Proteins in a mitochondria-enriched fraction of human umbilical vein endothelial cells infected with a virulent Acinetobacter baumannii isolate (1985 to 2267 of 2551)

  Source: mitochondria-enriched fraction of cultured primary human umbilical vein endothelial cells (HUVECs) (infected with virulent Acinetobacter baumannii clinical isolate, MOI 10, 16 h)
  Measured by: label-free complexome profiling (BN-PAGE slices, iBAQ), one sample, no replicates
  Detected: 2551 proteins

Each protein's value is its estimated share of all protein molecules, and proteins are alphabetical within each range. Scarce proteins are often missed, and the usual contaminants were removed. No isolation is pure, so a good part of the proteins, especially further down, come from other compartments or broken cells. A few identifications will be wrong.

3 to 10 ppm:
AASS (Alpha-aminoadipic semialdehyde synthase, mitochondrial): usual location: mitochondrion; ACSF3 (Malonate--CoA ligase ACSF3, mitochondrial): usual location: mitochondrion; ADAM15 (Disintegrin and metalloproteinase domain-containing protein 15): usual location: endomembrane system and cell junction; ADISSP (Adipose-secreted signaling protein): usual location: secreted; AFG3L2 (Mitochondrial inner membrane m-AAA protease component AFG3L2): usual location: mitochondrion; ALAD (Delta-aminolevulinic acid dehydratase): usual location: cytoplasm and cytosol; AP2A2 (AP-2 complex subunit alpha-2): usual location: cell membrane and membrane; ARHGEF1 (Rho guanine nucleotide exchange factor 1): usual location: cytoplasm and membrane; ARMT1 (Damage-control phosphatase ARMT1); ATP11C (Phospholipid-transporting ATPase IG): usual location: cell membrane and endoplasmic reticulum; ATP6V1D (V-type proton ATPase subunit D): usual location: membrane and cytoplasmic vesicle; ATP6V1F (V-type proton ATPase subunit F): usual location: cytoplasmic vesicle and secretory vesicle; BAG3 (BAG family molecular chaperone regulator 3): usual location: nucleus and cytoplasm; CARM1 (Histone-arginine methyltransferase CARM1): usual location: nucleus and cytoplasm; CEMIP2 (Cell surface hyaluronidase CEMIP2): usual location: cell membrane; CERS2 (Ceramide synthase 2): usual location: endoplasmic reticulum; CPD (Carboxypeptidase D): usual location: cell membrane; CRK (Adapter molecule crk): usual location: cytoplasm and cell membrane; CTNND1 (Catenin delta-1): usual location: cell junction and adherens junction; DFFA (DNA fragmentation factor subunit alpha): usual location: cytoplasm; DIAPH1 (Protein diaphanous homolog 1): usual location: cell membrane and cell projection; DLAT (Dihydrolipoyllysine-residue acetyltransferase component of pyruvate dehydrogenase complex, mitochondrial): usual location: mitochondrion; DPY30 (Protein dpy-30 homolog): usual location: nucleus and Golgi; DRG2 (Developmentally-regulated GTP-binding protein 2): usual location: nucleus and cytoplasm; EMC1 (ER membrane protein complex subunit 1): usual location: endoplasmic reticulum; EMC2 (ER membrane protein complex subunit 2): usual location: endoplasmic reticulum; EMC8 (ER membrane protein complex subunit 8): usual location: endoplasmic reticulum; EXOSC4 (Exosome complex component RRP41): usual location: cytoplasm and nucleus.
FAM120A (Constitutive coactivator of PPAR-gamma-like protein 1): usual location: cytoplasm and cell membrane; FASTKD5 (FAST kinase domain-containing protein 5, mitochondrial): usual location: mitochondrion; FTO (Alpha-ketoglutarate-dependent dioxygenase FTO): usual location: nucleus and cytoplasm; GALE (UDP-glucose 4-epimerase); GALNT7 (N-acetylgalactosaminyltransferase 7): usual location: Golgi; GATC (Glutamyl-tRNA(Gln) amidotransferase subunit C, mitochondrial): usual location: mitochondrion; GBA1 (Lysosomal acid glucosylceramidase): usual location: lysosome; GINS3 (DNA replication complex GINS protein PSF3): usual location: nucleus and chromosome; GMPR (GMP reductase 1); GOLGB1 (Golgin subfamily B member 1): usual location: Golgi; GPRC5A (Retinoic acid-induced protein 3): usual location: cell membrane and cytoplasmic vesicle membrane; GSTM3 (Glutathione S-transferase Mu 3): usual location: cytoplasm; HACL1 (2-hydroxyacyl-CoA lyase 1): usual location: peroxisome; HGS (Hepatocyte growth factor-regulated tyrosine kinase substrate): usual location: cytoplasm and early endosome membrane; HNRNPDL (Heterogeneous nuclear ribonucleoprotein D-like): usual location: nucleus and cytoplasm; HNRNPH3 (Heterogeneous nuclear ribonucleoprotein H3): usual location: nucleus; HOOK3 (Protein Hook homolog 3): usual location: cytoplasm and cytoskeleton; HSDL1 (Inactive hydroxysteroid dehydrogenase-like protein 1): usual location: mitochondrion; IMPDH1 (Inosine-5'-monophosphate dehydrogenase 1): usual location: cytoplasm and nucleus; INF2 (Inverted formin-2): usual location: cytoplasm and perinuclear region; ISOC1 (Isochorismatase domain-containing protein 1); KRT87P (Putative keratin-87 protein); KYAT3 (Kynurenine--oxoglutarate transaminase 3); L2HGDH (L-2-hydroxyglutarate dehydrogenase, mitochondrial): usual location: mitochondrion; LACTB (Serine beta-lactamase-like protein LACTB, mitochondrial): usual location: mitochondrion; LANCL1 (Glutathione S-transferase LANCL1): usual location: cytoplasm and cell membrane; LARP4B (La-related protein 4B): usual location: cytoplasm and cytosol; LMF2 (Lipase maturation factor 2): usual location: endoplasmic reticulum.
LPCAT4 (Lysophospholipid acyltransferase LPCAT4): usual location: endoplasmic reticulum; LSG1 (Large subunit GTPase 1 homolog): usual location: cytoplasm and endoplasmic reticulum; LUC7L3 (Luc7-like protein 3): usual location: nucleus; M6PR (Cation-dependent mannose-6-phosphate receptor): usual location: lysosome; MAP4K4/MINK1 (Mitogen-activated protein kinase kinase kinase kinase 4): usual location: cytoplasm; MCOLN1 (Mucolipin-1): usual location: late endosome membrane and lysosome; MICU2 (Calcium uptake protein 2, mitochondrial): usual location: mitochondrion; MME (Neprilysin): usual location: cell membrane; MRPL13 (Large ribosomal subunit protein uL13m): usual location: mitochondrion; MRPL3 (Large ribosomal subunit protein uL3m): usual location: mitochondrion; MRPL33 (Large ribosomal subunit protein bL33m): usual location: mitochondrion; MYH10 (Myosin-10): usual location: cell projection and lamellipodium; NAA25 (N-alpha-acetyltransferase 25, NatB auxiliary subunit): usual location: cytoplasm; NAGLU (Alpha-N-acetylglucosaminidase): usual location: lysosome; NAT10 (RNA cytidine acetyltransferase): usual location: nucleus and nucleolus; NDUFA8 (NADH dehydrogenase [ubiquinone] 1 alpha subcomplex subunit 8): usual location: mitochondrion; NDUFAB1 (Acyl carrier protein, mitochondrial): usual location: mitochondrion; NFS1 (Cysteine desulfurase): usual location: mitochondrion and cytoplasm; NHLRC2 (NHL repeat-containing protein 2): usual location: cytoplasm and cytosol; NOLC1 (Nucleolar and coiled-body phosphoprotein 1): usual location: nucleus and nucleolus; NRCAM (Neuronal cell adhesion molecule): usual location: cell membrane and cell projection; NTPCR (Cancer-related nucleoside-triphosphatase); NUP155 (Nuclear pore complex protein Nup155): usual location: nucleus and nuclear pore complex; OSBP (Oxysterol-binding protein 1): usual location: cytoplasm and cytosol; PAIP1 (Polyadenylate-binding protein-interacting protein 1): usual location: cytoplasm; PDLIM7 (PDZ and LIM domain protein 7): usual location: cytoplasm and cytoskeleton; PITHD1 (PITH domain-containing protein 1): usual location: cytoplasm; PLGRKT (Plasminogen receptor (KT)): usual location: cell membrane.
PLOD3 (Multifunctional procollagen lysine hydroxylase and glycosyltransferase LH3): usual location: rough endoplasmic reticulum and endoplasmic reticulum; PPP1CC (Serine/threonine-protein phosphatase PP1-gamma catalytic subunit): usual location: cytoplasm and nucleus; PREP (Prolyl endopeptidase): usual location: cytoplasm; PRKAG1 (5'-AMP-activated protein kinase subunit gamma-1); PTPN9 (Tyrosine-protein phosphatase non-receptor type 9): usual location: cytoplasm; PTPRB (Receptor-type tyrosine-protein phosphatase beta): usual location: membrane; PURA (Transcriptional activator protein Pur-alpha): usual location: nucleus; RANGRF (Ran guanine nucleotide release factor): usual location: nucleus and cytoplasm; RARS2 (Probable arginine--tRNA ligase, mitochondrial): usual location: mitochondrion; RMDN1 (Regulator of microtubule dynamics protein 1): usual location: cytoplasm and cytoskeleton; RPA1 (Replication protein A 70 kDa DNA-binding subunit): usual location: nucleus and pml body; RPL35A (Large ribosomal subunit protein eL33): usual location: cytoplasm; RTTN (Rotatin): usual location: cytoplasm and cytoskeleton; SEC24A (Protein transport protein Sec24A): usual location: cytoplasmic vesicle and copii-coated vesicle membrane; SF3B3 (Splicing factor 3B subunit 3): usual location: nucleus; SFXN2 (Sideroflexin-2): usual location: mitochondrion; SH3BGRL2 (SH3 domain-binding glutamic acid-rich-like protein 2): usual location: nucleus; SKIC8 (Superkiller complex protein 8): usual location: nucleus and cytoplasm; SLC15A4 (Solute carrier family 15 member 4): usual location: lysosome and endosome membrane; SLC43A3 (Equilibrative nucleobase transporter 1): usual location: basolateral cell membrane; SMDT1 (Essential MCU regulator, mitochondrial): usual location: mitochondrion; SNAPIN (SNARE-associated protein Snapin): usual location: membrane and cytoplasm; SNTB2 (Beta-2-syntrophin): usual location: membrane and cytoplasmic vesicle; SOAT1 (Sterol O-acyltransferase 1): usual location: endoplasmic reticulum; SSRP1 (FACT complex subunit SSRP1): usual location: nucleus and nucleolus; STUB1 (E3 ubiquitin-protein ligase CHIP): usual location: cytoplasm and nucleus; STX4 (Syntaxin-4): usual location: cell membrane and cell projection; STXBP2 (Syntaxin-binding protein 2).
TAP1 (Antigen peptide transporter 1): usual location: endoplasmic reticulum; TGOLN2 (Trans-Golgi network integral membrane protein 2): usual location: cell membrane and Golgi; TIMM17B (Mitochondrial import inner membrane translocase subunit Tim17-B): usual location: mitochondrion; TKT (Transketolase); TMEM126B (Complex I assembly factor TMEM126B, mitochondrial): usual location: mitochondrion; TOMM40L (Mitochondrial import receptor subunit TOM40B): usual location: mitochondrion; TOP1 (DNA topoisomerase 1): usual location: nucleus and nucleolus; TPP2 (Tripeptidyl-peptidase 2): usual location: cytoplasm and nucleus; TRAPPC3 (Trafficking protein particle complex subunit 3): usual location: Golgi and endoplasmic reticulum; TSPAN14 (Tetraspanin-14): usual location: cell membrane; TTC19 (Tetratricopeptide repeat protein 19, mitochondrial): usual location: mitochondrion; TTYH3 (Protein tweety homolog 3): usual location: cell membrane; TUBB3 (Tubulin beta-3 chain): usual location: cytoplasm and cytoskeleton; TXLNA (Alpha-taxilin); UBE2H (Ubiquitin-conjugating enzyme E2 H); UNC45A (Protein unc-45 homolog A): usual location: cytoplasm and perinuclear region; USP7 (Ubiquitin carboxyl-terminal hydrolase 7): usual location: nucleus and cytoplasm; UTRN (Utrophin): usual location: postsynaptic cell membrane and cytoplasm; ZC3H15 (Zinc finger CCCH domain-containing protein 15): usual location: cytoplasm and nucleus; ZW10 (Centromere/kinetochore protein zw10 homolog): usual location: cytoplasm and endoplasmic reticulum.

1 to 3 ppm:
ACACA (Acetyl-CoA carboxylase 1): usual location: cytoplasm and cytosol; AIMP1 (Aminoacyl tRNA synthase complex-interacting multifunctional protein 1): usual location: nucleus and cytoplasm; AP3M1/AP3M2 (AP-3 complex subunit mu-1): usual location: Golgi and cytoplasmic vesicle membrane; AP3S1 (AP-3 complex subunit sigma-1): usual location: Golgi and cytoplasmic vesicle membrane; ARFRP1 (ADP-ribosylation factor-related protein 1): usual location: Golgi; ARG1 (Arginase-1): usual location: cytoplasm and cytoplasmic granule; ATP2C1 (Calcium-transporting ATPase type 2C member 1): usual location: Golgi; ATP6V0D2 (V-type proton ATPase subunit d 2); ATP8B1 (Phospholipid-transporting ATPase IC): usual location: cell membrane and apical cell membrane; ATP9A (Probable phospholipid-transporting ATPase IIA): usual location: early endosome membrane and recycling endosome membrane; AZGP1 (Zinc-alpha-2-glycoprotein): usual location: secreted; BYSL (Bystin): usual location: cytoplasm and nucleus; CAP2 (Adenylyl cyclase-associated protein 2): usual location: cell membrane; CCDC22 (Coiled-coil domain-containing protein 22): usual location: endosome and cytoplasm; CCDC90B (Coiled-coil domain-containing protein 90B, mitochondrial): usual location: mitochondrion; CDK1/CDK2/CDK3 (Cyclin-dependent kinase 1): usual location: nucleus and cytoplasm; CDKN2AIPNL (CDKN2AIP N-terminal-like protein); CDS2 (Phosphatidate cytidylyltransferase 2): usual location: endoplasmic reticulum.
CHLSN (Protein cholesin): usual location: secreted; CIAO2A (Cytosolic iron-sulfur assembly component 2A): usual location: cytoplasm; CLIP1 (CAP-Gly domain-containing linker protein 1): usual location: cytoplasm and cytoskeleton; CLTB (Clathrin light chain B): usual location: cytoplasmic vesicle membrane and membrane; COL4A1 (Collagen alpha-1(IV) chain): usual location: secreted and extracellular space; CTBP2 (C-terminal-binding protein 2): usual location: nucleus and synapse; CTPS2 (CTP synthase 2); DDI2 (Protein DDI1 homolog 2): usual location: cytoplasm and cytosol; DECR2 (Peroxisomal 2,4-dienoyl-CoA reductase [(3E)-enoyl-CoA-producing]): usual location: peroxisome; DERA (Deoxyribose-phosphate aldolase): usual location: cytoplasm and cytoplasmic granule; DNAJB4 (DnaJ homolog subfamily B member 4): usual location: cytoplasm and cell membrane; DNMT1 (DNA (cytosine-5)-methyltransferase 1): usual location: nucleus; DNPEP (Aspartyl aminopeptidase): usual location: cytoplasm; DUSP12 (Dual specificity protein phosphatase 12): usual location: nucleus and cytoplasm; EFL1 (Elongation factor-like GTPase 1); EIF1/EIF1B (Eukaryotic translation initiation factor 1): usual location: cytoplasm; EPN2 (Epsin-2): usual location: cytoplasm and cytoplasmic vesicle; ESYT2 (Extended synaptotagmin-2): usual location: cell membrane and endoplasmic reticulum.
EXOG (Nuclease EXOG, mitochondrial): usual location: mitochondrion; EXOSC3 (Exosome complex component RRP40): usual location: cytoplasm and nucleus; FASTKD2 (FAST kinase domain-containing protein 2, mitochondrial): usual location: mitochondrion; FNTA (Protein farnesyltransferase/geranylgeranyltransferase type-1 subunit alpha); FTL (Ferritin light chain): usual location: cytoplasmic vesicle and autophagosome; FYCO1 (FYVE and coiled-coil domain-containing protein 1): usual location: cytoplasmic vesicle and autophagosome; GADD45GIP1 (Large ribosomal subunit protein mL64): usual location: mitochondrion and nucleus; GAPVD1 (GTPase-activating protein and VPS9 domain-containing protein 1): usual location: membrane and endosome; GEMIN5 (Gem-associated protein 5): usual location: nucleus and nucleoplasm; GFM2 (Ribosome-releasing factor 2, mitochondrial): usual location: mitochondrion; GGT5 (Glutathione hydrolase 5 proenzyme): usual location: membrane; GLRX (Glutaredoxin-1): usual location: cytoplasm; GMPR2 (GMP reductase 2); GNG11 (Guanine nucleotide-binding protein G(I)/G(S)/G(O) subunit gamma-11): usual location: cell membrane; GPR108 (Protein GPR108): usual location: Golgi; GTPBP10 (GTP-binding protein 10): usual location: nucleus and nucleolus; GUSB (Beta-glucuronidase): usual location: lysosome; HIP1R (Huntingtin-interacting protein 1-related protein): usual location: cytoplasm and perinuclear region.
HNRNPM (Heterogeneous nuclear ribonucleoprotein M): usual location: nucleus and nucleolus; HUWE1 (E3 ubiquitin-protein ligase HUWE1): usual location: cytoplasm and nucleus; IWS1 (Protein IWS1 homolog): usual location: nucleus; KIAA0825 (Uncharacterized protein KIAA0825); KIF2A (Kinesin-like protein KIF2A): usual location: cytoplasm and cytoskeleton; L3HYPDH (Trans-3-hydroxy-L-proline dehydratase); LGALS7 (Galectin-7): usual location: cytoplasm and nucleus; LMNB1 (Lamin-B1): usual location: nucleus; LRRC40 (Leucine-rich repeat-containing protein 40); LRSAM1 (E3 ubiquitin-protein ligase LRSAM1); LSM8 (U6 snRNA-associated Sm-like protein LSm8): usual location: nucleus; MAD2L1 (Mitotic spindle assembly checkpoint protein MAD2A): usual location: nucleus and chromosome; MAOA (Amine oxidase [flavin-containing] A): usual location: mitochondrion; MCUB (Calcium uniporter regulatory subunit MCUb, mitochondrial): usual location: mitochondrion; ME1 (NADP-dependent malic enzyme): usual location: cytoplasm; MMS19 (MMS19 nucleotide excision repair protein homolog): usual location: nucleus and cytoplasm; MOSPD2 (Motile sperm domain-containing protein 2): usual location: endoplasmic reticulum; MRPL23 (Large ribosomal subunit protein uL23m): usual location: mitochondrion.
MRPL32 (Large ribosomal subunit protein bL32m): usual location: mitochondrion; MSH2 (DNA mismatch repair protein Msh2): usual location: nucleus and chromosome; MYBBP1A (Myb-binding protein 1A): usual location: cytoplasm and nucleus; MYH14 (Myosin-14); MYO6 (Unconventional myosin-VI): usual location: Golgi and nucleus; NAGPA (N-acetylglucosamine-1-phosphodiester alpha-N-acetylglucosaminidase): usual location: Golgi; NANS (N-acetylneuraminate-9-phosphate synthase); NIF3L1 (NIF3-like protein 1): usual location: cytoplasm and nucleus; NIPSNAP3A (Protein NipSnap homolog 3A): usual location: cytoplasm and cytosol; NOP2 (28S rRNA (cytosine(4447)-C(5))-methyltransferase): usual location: nucleus and nucleolus; NOVA2 (RNA-binding protein Nova-2): usual location: nucleus; NPC1 (NPC intracellular cholesterol transporter 1): usual location: late endosome membrane and lysosome; NUDT1 (Oxidized purine nucleoside triphosphate hydrolase): usual location: cytoplasm and cytosol; NUMA1 (Nuclear mitotic apparatus protein 1): usual location: nucleus and nucleoplasm; NUP54 (Nucleoporin p54): usual location: nucleus and nuclear pore complex; PEA15 (Astrocytic phosphoprotein PEA-15): usual location: cytoplasm; PHACTR4 (Phosphatase and actin regulator 4): usual location: cytoplasm and cell projection; PIGU (GPI-anchor transamidase component PIGU): usual location: endoplasmic reticulum.
PKP1 (Plakophilin-1): usual location: cell junction and desmosome; POLR2E (DNA-directed RNA polymerases I, II, and III subunit RPABC1): usual location: nucleus and nucleolus; PPP4R1 (Serine/threonine-protein phosphatase 4 regulatory subunit 1); PSMB9 (Proteasome subunit beta type-9): usual location: cytoplasm and nucleus; PYGL (Glycogen phosphorylase, liver form): usual location: cytoplasm and cytosol; RAB2B (Ras-related protein Rab-2B): usual location: cell membrane and endoplasmic reticulum; RAB3GAP1 (Rab3 GTPase-activating protein catalytic subunit): usual location: cytoplasm and endoplasmic reticulum; RAB4B (Ras-related protein Rab-4B): usual location: cell membrane and early endosome membrane; RABGGTA (Geranylgeranyl transferase type-2 subunit alpha); RBFA (Putative ribosome-binding factor A, mitochondrial): usual location: mitochondrion; RCE1 (CAAX prenyl protease 2): usual location: endoplasmic reticulum; RFTN1 (Raftlin): usual location: cell membrane and cytoplasm; RIC8A (Chaperone Ric-8A): usual location: cytoplasm and cell cortex; RPA2 (Replication protein A 32 kDa subunit): usual location: nucleus and pml body; RPIA (Ribose-5-phosphate isomerase); RPP30 (Ribonuclease P protein subunit p30): usual location: nucleus and nucleolus; SDF4 (45 kDa calcium-binding protein): usual location: Golgi and cytoplasm; SEC24B (Protein transport protein Sec24B): usual location: cytoplasmic vesicle and copii-coated vesicle membrane.
SEPHS1 (Selenide, water dikinase 1): usual location: cell membrane and nucleus; SEPTIN10 (Septin-10): usual location: cytoplasm and cytoskeleton; SF3B1 (Splicing factor 3B subunit 1): usual location: nucleus; SFXN4 (Sideroflexin-4): usual location: mitochondrion; SHPK (Sedoheptulokinase): usual location: cytoplasm; SLC12A4 (Solute carrier family 12 member 4): usual location: cell membrane; SLC1A4 (Neutral amino acid transporter A): usual location: membrane and melanosome; SLC25A19 (Mitochondrial thiamine pyrophosphate carrier): usual location: mitochondrion; SLC4A7 (Sodium bicarbonate cotransporter 3): usual location: basolateral cell membrane and apical cell membrane; SLMAP (Sarcolemmal membrane-associated protein): usual location: cell membrane and sarcolemma; SMCHD1 (Structural maintenance of chromosomes flexible hinge domain-containing protein 1): usual location: chromosome; SMIM12 (Small integral membrane protein 12): usual location: membrane; SNRNP200 (U5 small nuclear ribonucleoprotein 200 kDa helicase): usual location: nucleus; SPAG9 (C-Jun-amino-terminal kinase-interacting protein 4): usual location: cytoplasm and perinuclear region; SPATA20 (Spermatogenesis-associated protein 20): usual location: secreted; STAM/STAM2 (Signal transducing adapter molecule 1): usual location: cytoplasm and early endosome membrane; SURF1 (Surfeit locus protein 1): usual location: mitochondrion; SYNE1 (Nesprin-1): usual location: nucleus and cytoplasm.
TBC1D10B (TBC1 domain family member 10B): usual location: cytoplasm and cell membrane; TBCE (Tubulin-specific chaperone E): usual location: cytoplasm and cytoskeleton; TFPI (Tissue factor pathway inhibitor): usual location: secreted and microsome membrane; TGFB1 (Transforming growth factor beta-1 proprotein): usual location: secreted and extracellular space; THEM4 (Acyl-coenzyme A thioesterase THEM4): usual location: cell membrane and cell projection; TIA1 (Cytotoxic granule associated RNA binding protein TIA1): usual location: nucleus and cytoplasm; TMEM87B (Transmembrane protein 87B): usual location: Golgi; TNPO3 (Transportin-3): usual location: nucleus and cytoplasm; TOR1B (Torsin-1B): usual location: endoplasmic reticulum and nucleus; TOR2A (Torsin-2A): usual location: endoplasmic reticulum; TRAPPC5 (Trafficking protein particle complex subunit 5): usual location: Golgi and endoplasmic reticulum; TRMT5 (tRNA (guanine(37)-N(1))-methyltransferase): usual location: mitochondrion and nucleus; UBA6 (Ubiquitin-like modifier-activating enzyme 6); UBE2K (Ubiquitin-conjugating enzyme E2 K): usual location: cytoplasm; UBE2O ((E3-independent) E2 ubiquitin-conjugating enzyme): usual location: cytoplasm and nucleus; UBQLN2 (Ubiquilin-2): usual location: cytoplasm and nucleus; UFL1 (E3 UFM1-protein ligase 1): usual location: endoplasmic reticulum and cytoplasm; UQCC1 (Ubiquinol-cytochrome c reductase complex assembly factor 1): usual location: mitochondrion and cytoplasmic vesicle.
USP10 (Ubiquitin carboxyl-terminal hydrolase 10): usual location: cytoplasm and nucleus; USP39 (Ubiquitin carboxyl-terminal hydrolase 39): usual location: nucleus; XPO5 (Exportin-5): usual location: nucleus and cytoplasm; XPOT (Exportin-T): usual location: nucleus and cytoplasm; XRN2 (5'-3' exoribonuclease 2): usual location: nucleus and nucleolus; XXYLT1 (Xyloside xylosyltransferase 1): usual location: endoplasmic reticulum; ZG16B (Pancreatic adenocarcinoma up-regulated factor): usual location: secreted and cytoplasm.